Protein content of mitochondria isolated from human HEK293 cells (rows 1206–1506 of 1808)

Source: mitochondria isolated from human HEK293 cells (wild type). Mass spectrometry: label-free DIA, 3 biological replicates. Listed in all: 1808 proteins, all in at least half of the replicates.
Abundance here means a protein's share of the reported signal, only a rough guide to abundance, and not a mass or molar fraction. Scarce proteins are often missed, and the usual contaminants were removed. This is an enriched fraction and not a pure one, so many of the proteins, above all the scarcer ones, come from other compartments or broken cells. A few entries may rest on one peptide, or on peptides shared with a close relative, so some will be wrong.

• SCCPDH, Saccharopine dehydrogenase-like oxidoreductase: 71 ppm
• AFDN, Afadin: 71 ppm, usual location: cell junction and adherens junction
• ZC3HAV1, Zinc finger CCCH-type antiviral protein 1: 70 ppm, usual location: cytoplasm and nucleus
• TPP1, Tripeptidyl-peptidase 1: 70 ppm, usual location: lysosome and melanosome
• RACK1, Small ribosomal subunit protein RACK1: 70 ppm, usual location: cell membrane and cytoplasm
• PDCD6IP, Programmed cell death 6-interacting protein: 70 ppm, usual location: cytoplasm and cytosol
• PDP1, [Pyruvate dehydrogenase [acetyl-transferring]]-phosphatase 1, mitochondrial: 70 ppm, usual location: mitochondrion
• SLC3A2, Amino acid transporter heavy chain SLC3A2: 70 ppm, usual location: apical cell membrane and cell membrane
• MDH1, Malate dehydrogenase, cytoplasmic: 69 ppm, usual location: cytoplasm and cytosol
• GART, Trifunctional purine biosynthetic protein adenosine-3: 69 ppm
• ERO1A, ERO1-like protein alpha: 69 ppm, usual location: endoplasmic reticulum and Golgi
• THEM6, Protein THEM6: 69 ppm, usual location: secreted
• GAA, Lysosomal alpha-glucosidase: 69 ppm, usual location: lysosome
• RAB11FIP1, Rab11 family-interacting protein 1: 69 ppm, usual location: recycling endosome and cytoplasmic vesicle
• TCOF1, Treacle protein: 69 ppm, usual location: nucleus and nucleolus
• ACTR1B/ACTR1A, Beta-centractin: 69 ppm, usual location: cytoplasm and cytoskeleton
• PRDX6, Peroxiredoxin-6: 69 ppm, usual location: cytoplasm and lysosome
• SNAP29, Synaptosomal-associated protein 29: 69 ppm, usual location: cytoplasm and Golgi
• MYO18A, Unconventional myosin-XVIIIa: 69 ppm, usual location: Golgi and cytoplasm
• PFDN6, Prefoldin subunit 6: 68 ppm
• TMED10, Transmembrane emp24 domain-containing protein 10: 68 ppm, usual location: endoplasmic reticulum and Golgi
• MRM1, rRNA methyltransferase 1, mitochondrial: 68 ppm, usual location: mitochondrion
• ACSL1, Long-chain-fatty-acid--CoA ligase 1: 68 ppm, usual location: mitochondrion and peroxisome
• MTARC1, Mitochondrial amidoxime-reducing component 1: 68 ppm, usual location: mitochondrion and membrane
• SARS1, Serine--tRNA ligase, cytoplasmic: 68 ppm, usual location: cytoplasm and nucleus
• DNLZ, DNL-type zinc finger protein: 68 ppm, usual location: mitochondrion
• SRP9, Signal recognition particle 9 kDa protein: 68 ppm, usual location: cytoplasm
• TRIM28, Transcription intermediary factor 1-beta: 68 ppm, usual location: nucleus
• EPHX1, Epoxide hydrolase 1: 68 ppm, usual location: microsome membrane and endoplasmic reticulum
• CTSZ, Cathepsin Z: 68 ppm, usual location: lysosome
• EIF2S1, Eukaryotic translation initiation factor 2 subunit 1: 68 ppm, usual location: cytoplasm and stress granule
• MRPL32, Large ribosomal subunit protein bL32m: 68 ppm, usual location: mitochondrion
• SFXN2, Sideroflexin-2: 67 ppm, usual location: mitochondrion
• EMC8, ER membrane protein complex subunit 8: 67 ppm, usual location: endoplasmic reticulum
• VPS4B, Vacuolar protein sorting-associated protein 4B: 67 ppm, usual location: late endosome membrane
• PSAT1, Phosphoserine aminotransferase: 67 ppm
• NUP88, Nuclear pore complex protein Nup88: 67 ppm, usual location: nucleus and nuclear pore complex
• VARS1, Valine--tRNA ligase: 67 ppm
• SYNGR2, Synaptogyrin-2: 67 ppm, usual location: cytoplasmic vesicle membrane and cytoplasmic vesicle
• PSMA1, Proteasome subunit alpha type-1: 67 ppm, usual location: cytoplasm and nucleus
• MBLAC2, Acyl-coenzyme A thioesterase MBLAC2: 66 ppm, usual location: endoplasmic reticulum and cell membrane
• EPHA2, Ephrin type-A receptor 2: 66 ppm, usual location: cell membrane and cell projection
• TUBB2B, Tubulin beta-2B chain: 66 ppm, usual location: cytoplasm and cytoskeleton
• CENPF, Centromere protein F: 66 ppm, usual location: cytoplasm and perinuclear region
• MRE11, Double-strand break repair protein MRE11: 66 ppm, usual location: nucleus and chromosome
• ZYX, Zyxin: 66 ppm, usual location: cytoplasm and cytoskeleton
• BSN, Protein bassoon: 65 ppm, usual location: cytoplasm and presynaptic active zone
• PLXNA1, Plexin-A1: 65 ppm, usual location: cell membrane
• TMEM9, Proton-transporting V-type ATPase complex assembly regulator TMEM9: 65 ppm, usual location: lysosome and late endosome membrane
• LLGL1, Lethal(2) giant larvae protein homolog 1: 65 ppm, usual location: early endosome membrane and Golgi
• PACSIN2, Protein kinase C and casein kinase substrate in neurons protein 2: 65 ppm, usual location: cytoplasm and cytoskeleton
• NDRG1, Protein NDRG1: 65 ppm, usual location: cytoplasm and cytosol
• MARCKS, Myristoylated alanine-rich C-kinase substrate: 65 ppm, usual location: cell membrane and cytoplasm
• IRS4, Insulin receptor substrate 4: 65 ppm
• PSMC3, 26S proteasome regulatory subunit 6A: 65 ppm, usual location: cytoplasm and nucleus
• HACD3, Very-long-chain (3R)-3-hydroxyacyl-CoA dehydratase 3: 65 ppm, usual location: endoplasmic reticulum
• CORO1B, Coronin-1B: 65 ppm, usual location: cytoplasm and cytoskeleton
• COMTD1, Catechol O-methyltransferase domain-containing protein 1: 65 ppm, usual location: membrane
• MRPL36, Large ribosomal subunit protein bL36m: 65 ppm, usual location: mitochondrion
• GCSH, Glycine cleavage system H protein, mitochondrial: 65 ppm, usual location: mitochondrion
• TMUB1, Transmembrane and ubiquitin-like domain-containing protein 1: 64 ppm, usual location: membrane and postsynaptic cell membrane
• UBQLN2, Ubiquilin-2: 64 ppm, usual location: cytoplasm and nucleus
• SRPRA, Signal recognition particle receptor subunit alpha: 64 ppm, usual location: endoplasmic reticulum
• PSMD6, 26S proteasome non-ATPase regulatory subunit 6: 64 ppm
• FHIT, Bis(5'-adenosyl)-triphosphatase: 64 ppm, usual location: cytoplasm and mitochondrion
• ESYT2, Extended synaptotagmin-2: 64 ppm, usual location: cell membrane and endoplasmic reticulum
• AP2M1, AP-2 complex subunit mu: 64 ppm, usual location: cell membrane and membrane
• ACP2, Lysosomal acid phosphatase: 64 ppm, usual location: lysosome
• SDF2L1, Stromal cell-derived factor 2-like protein 1: 64 ppm, usual location: endoplasmic reticulum
• FLVCR1, Choline/ethanolamine transporter FLVCR1: 63 ppm, usual location: cell membrane and mitochondrion
• DDX21, Nucleolar RNA helicase 2: 63 ppm, usual location: nucleus and nucleolus
• SFT2D3, Vesicle transport protein SFT2C: 63 ppm, usual location: membrane
• VARS2, Valine--tRNA ligase, mitochondrial: 63 ppm, usual location: mitochondrion
• PDLIM1, PDZ and LIM domain protein 1: 63 ppm, usual location: cytoplasm and cytoskeleton
• RHOG, Rho-related GTP-binding protein RhoG: 63 ppm, usual location: cell membrane
• AGPS, Alkyldihydroxyacetonephosphate synthase, peroxisomal: 63 ppm, usual location: peroxisome
• GRN, Progranulin: 62 ppm, usual location: secreted and lysosome
• PSMB6, Proteasome subunit beta type-6: 62 ppm, usual location: cytoplasm and nucleus
• DDX17, Probable ATP-dependent RNA helicase DDX17: 62 ppm, usual location: nucleus and nucleolus
• FARP1, FERM, ARHGEF and pleckstrin domain-containing protein 1: 62 ppm, usual location: cell membrane and synapse
• TES, Testin: 62 ppm, usual location: cytoplasm and cell junction
• DNAJB1, DnaJ homolog subfamily B member 1: 62 ppm, usual location: cytoplasm and nucleus
• KHDRBS1, KH domain-containing, RNA-binding, signal transduction-associated protein 1: 62 ppm, usual location: nucleus and cytoplasm
• CACYBP, Calcyclin-binding protein: 62 ppm, usual location: nucleus and cytoplasm
• CHMP5, Charged multivesicular body protein 5: 62 ppm, usual location: cytoplasm and cytosol
• GDI2, Rab GDP dissociation inhibitor beta: 62 ppm, usual location: cytoplasm and membrane
• SLC25A12, Electrogenic aspartate/glutamate antiporter SLC25A12, mitochondrial: 61 ppm, usual location: mitochondrion
• NAGLU, Alpha-N-acetylglucosaminidase: 61 ppm, usual location: lysosome
• BET1L, BET1-like protein: 61 ppm, usual location: Golgi
• YWHAQ, 14-3-3 protein theta: 61 ppm, usual location: cytoplasm
• HNRNPDL, Heterogeneous nuclear ribonucleoprotein D-like: 61 ppm, usual location: nucleus and cytoplasm
• POGLUT3, Protein O-glucosyltransferase 3: 61 ppm, usual location: endoplasmic reticulum
• RALA/RALB, Ras-related protein Ral-A: 61 ppm, usual location: cell membrane and cleavage furrow
• PTDSS2, Phosphatidylserine synthase 2: 61 ppm, usual location: endoplasmic reticulum
• EXOC3, Exocyst complex component 3: 61 ppm
• FKBP9, Peptidyl-prolyl cis-trans isomerase FKBP9: 61 ppm, usual location: endoplasmic reticulum
• JAGN1, Protein jagunal homolog 1: 60 ppm, usual location: endoplasmic reticulum
• CNN3, Calponin-3: 60 ppm
• OSBPL8, Oxysterol-binding protein-related protein 8: 60 ppm, usual location: endoplasmic reticulum and nucleus
• SMIM10L1, Small integral membrane protein 10-like protein 1: 60 ppm
• SPPL2A, Signal peptide peptidase-like 2A: 60 ppm, usual location: late endosome membrane and lysosome
• RAB13, Ras-related protein Rab-13: 60 ppm, usual location: cell membrane and cytoplasmic vesicle membrane
• RPLP0, Large ribosomal subunit protein uL10: 60 ppm, usual location: nucleus and cytoplasm
• ALYREF, THO complex subunit 4: 60 ppm, usual location: nucleus and cytoplasm
• PRRC2A, Protein PRRC2A: 60 ppm, usual location: cytoplasm and nucleus
• CD44, CD44 antigen: 59 ppm, usual location: cell membrane and cell projection
• IGF2BP2, Insulin-like growth factor 2 mRNA-binding protein 2: 59 ppm, usual location: nucleus and cytoplasm
• GPC6, Glypican-6: 59 ppm, usual location: cell membrane and secreted
• RELL1, RELT-like protein 1: 59 ppm, usual location: cell membrane
• TOR1AIP1, Torsin-1A-interacting protein 1: 59 ppm, usual location: nucleus
• HS2ST1, Heparan sulfate 2-O-sulfotransferase 1: 59 ppm, usual location: Golgi
• KIAA1191, Putative monooxygenase p33MONOX: 59 ppm, usual location: cytoplasm
• SCFD1, Sec1 family domain-containing protein 1: 59 ppm, usual location: cytoplasm and endoplasmic reticulum
• CD59, CD59 glycoprotein: 59 ppm, usual location: cell membrane and secreted
• LSM3, U6 snRNA-associated Sm-like protein LSm3: 59 ppm, usual location: nucleus
• MTRF1, Peptide chain release factor 1, mitochondrial: 59 ppm, usual location: mitochondrion
• EIF3A, Eukaryotic translation initiation factor 3 subunit A: 59 ppm, usual location: cytoplasm
• FKBP1A, Peptidyl-prolyl cis-trans isomerase FKBP1A: 59 ppm, usual location: cytoplasm and cytosol
• TMEM160, Transmembrane protein 160: 58 ppm, usual location: mitochondrion
• JPT2, Jupiter microtubule associated homolog 2: 58 ppm, usual location: cytoplasm and nucleus
• SNRPD3, Small nuclear ribonucleoprotein Sm D3: 58 ppm, usual location: cytoplasm and cytosol
• GNG7, Guanine nucleotide-binding protein G(I)/G(S)/G(O) subunit gamma-7: 58 ppm, usual location: cell membrane
• RTCB, RNA-splicing ligase RtcB homolog: 58 ppm, usual location: nucleus and cytoplasm
• CDC42, Cell division control protein 42 homolog: 58 ppm, usual location: cell membrane and cytoplasm
• MRPS24, Small ribosomal subunit protein uS3m: 57 ppm, usual location: mitochondrion
• TIMM17B, Mitochondrial import inner membrane translocase subunit Tim17-B: 57 ppm, usual location: mitochondrion
• EIF4G1, Eukaryotic translation initiation factor 4 gamma 1: 57 ppm, usual location: cytoplasm and nucleus
• PPP1R12A, Protein phosphatase 1 regulatory subunit 12A: 57 ppm, usual location: cytoplasm and cytoskeleton
• HMOX2, Heme oxygenase 2: 57 ppm, usual location: microsome membrane and endoplasmic reticulum
• MAOA, Amine oxidase [flavin-containing] A: 57 ppm, usual location: mitochondrion
• CDH2, Cadherin-2: 57 ppm, usual location: cell membrane and sarcolemma
• MARS2, Methionine--tRNA ligase, mitochondrial: 57 ppm, usual location: mitochondrion
• TMEM11, Transmembrane protein 11, mitochondrial: 56 ppm, usual location: mitochondrion
• NEFL, Neurofilament light polypeptide: 56 ppm, usual location: cell projection and axon
• HSPA4, Heat shock 70 kDa protein 4: 56 ppm, usual location: cytoplasm
• IMMP2L, Mitochondrial inner membrane protease subunit 2: 56 ppm, usual location: mitochondrion
• EIF3I, Eukaryotic translation initiation factor 3 subunit I: 56 ppm, usual location: cytoplasm
• MAP7D1, MAP7 domain-containing protein 1: 56 ppm, usual location: cytoplasm and cytoskeleton
• EXOC8, Exocyst complex component 8: 56 ppm, usual location: cytoplasm and perinuclear region
• CDK5RAP2, CDK5 regulatory subunit-associated protein 2: 55 ppm, usual location: cytoplasm and cytoskeleton
• MTX1, Metaxin-1: 55 ppm, usual location: membrane and mitochondrion
• PFKP, ATP-dependent 6-phosphofructokinase, platelet type: 55 ppm, usual location: cytoplasm
• CNBP, CCHC-type zinc finger nucleic acid binding protein: 55 ppm, usual location: nucleus and cytoplasm
• ARLN, Sarcoplasmic/endoplasmic reticulum calcium ATPase regulator ARLN: 55 ppm, usual location: endoplasmic reticulum
• GOLGA5, Golgin subfamily A member 5: 55 ppm, usual location: Golgi
• SLC25A46, Mitochondrial outer membrane protein SLC25A46: 54 ppm, usual location: mitochondrion
• GSK3B, Glycogen synthase kinase-3 beta: 54 ppm, usual location: cytoplasm and nucleus
• EPHB4, Ephrin type-B receptor 4: 54 ppm, usual location: cell membrane
• POR, NADPH--cytochrome P450 reductase: 54 ppm, usual location: endoplasmic reticulum
• SMC3, Structural maintenance of chromosomes protein 3: 54 ppm, usual location: nucleus and chromosome
• SRSF3, Serine/arginine-rich splicing factor 3: 54 ppm, usual location: nucleus and cytoplasm
• ILK, Scaffold protein ILK: 54 ppm, usual location: cell junction and focal adhesion
• DARS1, Aspartate--tRNA ligase, cytoplasmic: 54 ppm, usual location: cytoplasm and cytosol
• PAFAH1B3, Platelet-activating factor acetylhydrolase IB subunit alpha1: 54 ppm, usual location: cytoplasm
• BPNT1, 3'(2'),5'-bisphosphate nucleotidase 1: 54 ppm
• OXLD1, Oxidoreductase-like domain-containing protein 1: 54 ppm
• DDX3X, ATP-dependent RNA helicase DDX3X: 53 ppm
• GALNT7, N-acetylgalactosaminyltransferase 7: 53 ppm, usual location: Golgi
• REXO2, Oligoribonuclease, mitochondrial: 53 ppm, usual location: mitochondrion and cytoplasm
• MEGF8, Multiple epidermal growth factor-like domains protein 8: 53 ppm, usual location: membrane
• BRK1, Protein BRICK1: 53 ppm, usual location: cytoplasm and cytoskeleton
• RAB1B, Ras-related protein Rab-1B: 53 ppm, usual location: cytoplasm and membrane
• TMED9, Transmembrane emp24 domain-containing protein 9: 52 ppm, usual location: endoplasmic reticulum and Golgi
• DPYSL5, Dihydropyrimidinase-related protein 5: 52 ppm, usual location: cytoplasm
• FUBP3, Far upstream element-binding protein 3: 52 ppm, usual location: nucleus
• STXBP2, Syntaxin-binding protein 2: 52 ppm
• NEO1, Neogenin: 52 ppm, usual location: cell membrane
• POLG, DNA polymerase subunit gamma-1: 52 ppm, usual location: mitochondrion
• KLC2, Kinesin light chain 2: 52 ppm, usual location: cytoplasm and cytoskeleton
• AP2A1, AP-2 complex subunit alpha-1: 52 ppm, usual location: cell membrane and membrane
• MTERF4, Transcription termination factor 4, mitochondrial: 52 ppm
• TYSND1, Peroxisomal leader peptide-processing protease: 52 ppm, usual location: peroxisome
• NLRP13, NACHT, LRR and PYD domains-containing protein 13: 52 ppm
• PLEC, Plectin: 52 ppm, usual location: cytoplasm and cytoskeleton
• PKMYT1, Membrane-associated tyrosine- and threonine-specific cdc2-inhibitory kinase: 52 ppm, usual location: endoplasmic reticulum and Golgi
• CIRBP, Cold-inducible RNA-binding protein: 52 ppm, usual location: nucleus and nucleoplasm
• CHMP4B, Charged multivesicular body protein 4b: 52 ppm, usual location: cytoplasm and cytosol
• MCEE, Methylmalonyl-CoA epimerase, mitochondrial: 51 ppm, usual location: mitochondrion
• RANGAP1, Ran GTPase-activating protein 1: 51 ppm, usual location: cytoplasm and nucleus
• GIPC1, PDZ domain-containing protein GIPC1: 51 ppm, usual location: cytoplasm and membrane
• STIM1, Stromal interaction molecule 1: 51 ppm, usual location: cell membrane and endoplasmic reticulum
• NOMO3/NOMO1/NOMO2, BOS complex subunit NOMO3: 51 ppm, usual location: endoplasmic reticulum
• CLCC1, Chloride channel CLIC-like protein 1: 50 ppm, usual location: endoplasmic reticulum
• CSRP2, Cysteine and glycine-rich protein 2: 50 ppm, usual location: nucleus
• SELENOO, Protein adenylyltransferase SelO, mitochondrial: 50 ppm, usual location: mitochondrion
• PLS3, Plastin-3: 50 ppm, usual location: cytoplasm
• LYRM1, LYR motif-containing protein 1: 50 ppm, usual location: nucleus
• CTSD, Cathepsin D: 50 ppm, usual location: lysosome and melanosome
• G6PD, Glucose-6-phosphate 1-dehydrogenase: 50 ppm, usual location: cytoplasm and cytosol
• DNAJB12, DnaJ homolog subfamily B member 12: 50 ppm, usual location: endoplasmic reticulum and nucleus
• HCCS, Holocytochrome c-type synthase: 50 ppm, usual location: mitochondrion and membrane
• IKBIP, Inhibitor of nuclear factor kappa-B kinase-interacting protein: 50 ppm, usual location: endoplasmic reticulum
• HNRNPR, Heterogeneous nuclear ribonucleoprotein R: 50 ppm, usual location: nucleus and microsome
• ETF1, Eukaryotic peptide chain release factor subunit 1: 50 ppm, usual location: cytoplasm
• CUX1, Protein CASP: 49 ppm, usual location: Golgi
• LSR, Lipolysis-stimulated lipoprotein receptor: 49 ppm, usual location: cell membrane and cell junction
• PEX16, Peroxisomal membrane protein PEX16: 49 ppm, usual location: peroxisome
• TCP1, T-complex protein 1 subunit alpha: 49 ppm, usual location: cytoplasm and cytosol
• ITPRID2, Protein ITPRID2: 49 ppm, usual location: cytoplasm
• MCM3, DNA replication licensing factor MCM3: 49 ppm, usual location: nucleus and chromosome
• SNX12, Sorting nexin-12: 49 ppm, usual location: membrane
• SNX2, Sorting nexin-2: 49 ppm, usual location: early endosome membrane and cell projection
• CAMLG, Guided entry of tail-anchored proteins factor CAMLG: 49 ppm, usual location: endoplasmic reticulum
• NUP153, Nuclear pore complex protein Nup153: 48 ppm, usual location: nucleus and nuclear pore complex
• MFN2, Mitofusin-2: 48 ppm, usual location: mitochondrion
• MRRF, Ribosome-recycling factor, mitochondrial: 48 ppm, usual location: mitochondrion
• SCAMP2, Secretory carrier-associated membrane protein 2: 48 ppm, usual location: Golgi and recycling endosome membrane
• TAPBP, Tapasin: 48 ppm, usual location: endoplasmic reticulum
• OCLN, Occludin: 48 ppm, usual location: cell membrane and cell junction
• ACSS1, Acetyl-coenzyme A synthetase 2-like, mitochondrial: 48 ppm, usual location: mitochondrion
• EDC4, Enhancer of mRNA-decapping protein 4: 47 ppm, usual location: cytoplasm and p-body
• PDIA5, Protein disulfide-isomerase A5: 47 ppm, usual location: endoplasmic reticulum
• NUP42, Nucleoporin NUP42: 47 ppm, usual location: nucleus and nuclear pore complex
• COLEC12, Collectin-12: 47 ppm, usual location: membrane
• SLC30A1, Proton-coupled zinc antiporter SLC30A1: 47 ppm, usual location: cell membrane and basolateral cell membrane
• TEX264, Testis-expressed protein 264: 46 ppm, usual location: endoplasmic reticulum and cytoplasmic vesicle
• GRHPR, Glyoxylate reductase/hydroxypyruvate reductase: 46 ppm
• CPT1A, Carnitine O-palmitoyltransferase 1, liver isoform: 46 ppm, usual location: mitochondrion
• NDUFA9, NADH dehydrogenase [ubiquinone] 1 alpha subcomplex subunit 9, mitochondrial: 46 ppm, usual location: mitochondrion
• PSIP1, PC4 and SFRS1-interacting protein: 46 ppm, usual location: nucleus
• CHPT1, Cholinephosphotransferase 1: 46 ppm, usual location: Golgi
• DDX19A/DDX19B, ATP-dependent RNA helicase DDX19A: 46 ppm, usual location: cytoplasm and nucleus
• ALG1, Chitobiosyldiphosphodolichol beta-mannosyltransferase: 46 ppm, usual location: endoplasmic reticulum
• NUP210, Nuclear pore membrane glycoprotein 210: 45 ppm, usual location: nucleus and nuclear pore complex
• PLOD1, Procollagen-lysine,2-oxoglutarate 5-dioxygenase 1: 45 ppm, usual location: rough endoplasmic reticulum membrane
• PPP2R1A, Serine/threonine-protein phosphatase 2A 65 kDa regulatory subunit A alpha isoform: 45 ppm, usual location: cytoplasm and nucleus
• TJP2, Tight junction protein 2: 45 ppm, usual location: cell junction and adherens junction
• KIF23, Kinesin-like protein KIF23: 45 ppm, usual location: nucleus and cytoplasm
• SDHAF4, Succinate dehydrogenase assembly factor 4, mitochondrial: 45 ppm, usual location: mitochondrion
• STIP1, Stress-induced-phosphoprotein 1: 45 ppm, usual location: cytoplasm and nucleus
• NUP85, Nuclear pore complex protein Nup85: 45 ppm, usual location: nucleus and nuclear pore complex
• FAM50A, Protein FAM50A: 45 ppm, usual location: nucleus
• MAPRE1, Microtubule-associated protein RP/EB family member 1: 44 ppm, usual location: cytoplasm and cytoskeleton
• HNRNPH3, Heterogeneous nuclear ribonucleoprotein H3: 44 ppm, usual location: nucleus
• MAPK3, Mitogen-activated protein kinase 3: 44 ppm, usual location: cytoplasm and nucleus
• PDAP1, 28 kDa heat- and acid-stable phosphoprotein: 44 ppm
• MAGED2, Melanoma-associated antigen D2: 44 ppm
• BBC3, Bcl-2-binding component 3, isoforms 1/2: 44 ppm, usual location: mitochondrion
• NARS2, Asparaginyl-tRNA synthetase: 44 ppm, usual location: mitochondrion
• GSPT1/GSPT2, Eukaryotic peptide chain release factor GTP-binding subunit ERF3A: 43 ppm
• HIP1, Huntingtin-interacting protein 1: 43 ppm, usual location: cytoplasm and nucleus
• ERBIN, Erbin: 43 ppm, usual location: cell junction and hemidesmosome
• GLRX5, Glutaredoxin-related protein 5, mitochondrial: 43 ppm, usual location: mitochondrion
• LAMC1, Laminin subunit gamma-1: 43 ppm, usual location: secreted and extracellular space
• XRCC5, X-ray repair cross-complementing protein 5: 43 ppm, usual location: nucleus and nucleolus
• BOLA2, BolA-like protein 2: 43 ppm, usual location: cytoplasm and nucleus
• TPM1, Tropomyosin alpha-1 chain: 43 ppm
• GOLGA2, Golgin subfamily A member 2: 43 ppm, usual location: Golgi and endoplasmic reticulum
• TRMT1, tRNA (guanine(26)-N(2))-dimethyltransferase: 43 ppm, usual location: mitochondrion and nucleus
• LRCH4, Leucine-rich repeat and calponin homology domain-containing protein 4: 43 ppm, usual location: cell membrane
• ERH, Enhancer of rudimentary homolog: 43 ppm, usual location: nucleus
• CDC42EP1, Cdc42 effector protein 1: 42 ppm, usual location: endomembrane system and cytoplasm
• SPAG9, C-Jun-amino-terminal kinase-interacting protein 4: 42 ppm, usual location: cytoplasm and perinuclear region
• GRB2, Growth factor receptor-bound protein 2: 42 ppm, usual location: nucleus and cytoplasm
• ACTC1/ACTA1, Actin, alpha cardiac muscle 1: 42 ppm, usual location: cytoplasm and cytoskeleton
• TFG, Protein TFG: 42 ppm, usual location: endoplasmic reticulum
• DBN1, Drebrin: 42 ppm, usual location: cytoplasm and cell projection
• CCNB2, G2/mitotic-specific cyclin-B2: 42 ppm
• ODF2, Outer dense fiber protein 2: 42 ppm, usual location: cytoplasm and cytoskeleton
• GHITM, Growth hormone-inducible transmembrane protein: 42 ppm, usual location: mitochondrion
• PSMA6, Proteasome subunit alpha type-6: 41 ppm, usual location: cytoplasm and nucleus
• TRMT61B, tRNA (adenine(58)-N(1))-methyltransferase, mitochondrial: 41 ppm, usual location: mitochondrion
• ATIC, Bifunctional purine biosynthesis protein ATIC: 41 ppm, usual location: cytoplasm and cytosol
• NUP155, Nuclear pore complex protein Nup155: 41 ppm, usual location: nucleus and nuclear pore complex
• NAT14, Probable N-acetyltransferase 14: 41 ppm, usual location: membrane
• MAP4, Microtubule-associated protein 4: 41 ppm, usual location: cytoplasm and cytoskeleton
• PEX14, Peroxisomal membrane protein PEX14: 41 ppm, usual location: peroxisome
• CGN, Cingulin: 41 ppm, usual location: cell junction and tight junction
• SRP14, Signal recognition particle 14 kDa protein: 41 ppm, usual location: cytoplasm
• LMNB2, Lamin-B2: 41 ppm, usual location: nucleus
• CSDE1, Cold shock domain-containing protein E1: 40 ppm, usual location: cytoplasm and stress granule
• UBE2J2, Ubiquitin-conjugating enzyme E2 J2: 40 ppm, usual location: endoplasmic reticulum
• HLA-B, HLA class I histocompatibility antigen, B alpha chain: 40 ppm, usual location: cell membrane and endoplasmic reticulum
• TMEM43, Transmembrane protein 43: 40 ppm, usual location: endoplasmic reticulum and nucleus
• PTPN11, Tyrosine-protein phosphatase non-receptor type 11: 40 ppm, usual location: cytoplasm and nucleus
• ELAVL1, ELAV-like protein 1: 40 ppm, usual location: cytoplasm and nucleus
• PDLIM7, PDZ and LIM domain protein 7: 40 ppm, usual location: cytoplasm and cytoskeleton
• JPT1, Jupiter microtubule associated homolog 1: 39 ppm, usual location: nucleus and cytoplasm
• PFDN1, Prefoldin subunit 1: 39 ppm
• F8W6L3, Kinesin light chain: 39 ppm
• FARSB, Phenylalanine--tRNA ligase beta subunit: 39 ppm, usual location: cytoplasm
• CRELD1, Protein disulfide isomerase CRELD1: 39 ppm, usual location: membrane
• BTN2A1, Butyrophilin subfamily 2 member A1: 39 ppm, usual location: membrane
• TMTC3, Protein O-mannosyl-transferase TMTC3: 39 ppm, usual location: membrane and endoplasmic reticulum
• BID, BH3-interacting domain death agonist: 39 ppm, usual location: cytoplasm and mitochondrion
• U2AF1, Splicing factor U2AF 35 kDa subunit: 39 ppm, usual location: nucleus
• NT5DC2, 5'-nucleotidase domain-containing protein 2: 39 ppm, usual location: cytoplasm
• PCBP2, Poly(rC)-binding protein 2: 39 ppm, usual location: nucleus and cytoplasm
• PARD6G/PARD6B, Partitioning defective 6 homolog gamma: 39 ppm, usual location: cytoplasm and cell membrane
• PLOD2, Procollagen-lysine,2-oxoglutarate 5-dioxygenase 2: 39 ppm, usual location: rough endoplasmic reticulum membrane
• PI4K2A, Phosphatidylinositol 4-kinase type 2-alpha: 39 ppm, usual location: Golgi and membrane raft
• SEC24C, Protein transport protein Sec24C: 39 ppm, usual location: cytoplasmic vesicle and copii-coated vesicle membrane
• PRCP, Lysosomal Pro-X carboxypeptidase: 39 ppm, usual location: lysosome
• DNAJC10, DnaJ homolog subfamily C member 10: 39 ppm, usual location: endoplasmic reticulum
• NDUFA1, NADH dehydrogenase [ubiquinone] 1 alpha subcomplex subunit 1: 39 ppm, usual location: mitochondrion
• UGGT1, UDP-glucose:glycoprotein glucosyltransferase 1: 39 ppm, usual location: endoplasmic reticulum
• BRIX1, Ribosome biogenesis protein BRX1 homolog: 38 ppm, usual location: nucleus and nucleolus
• LAMP2, Lysosome-associated membrane glycoprotein 2: 38 ppm, usual location: lysosome and endosome membrane
• CNPY4, Protein canopy homolog 4: 38 ppm, usual location: secreted
• MBNL1, Muscleblind-like protein 1: 38 ppm, usual location: nucleus and cytoplasm
• PPP1R12C, Protein phosphatase 1 regulatory subunit 12C: 38 ppm, usual location: cytoplasm and cytoskeleton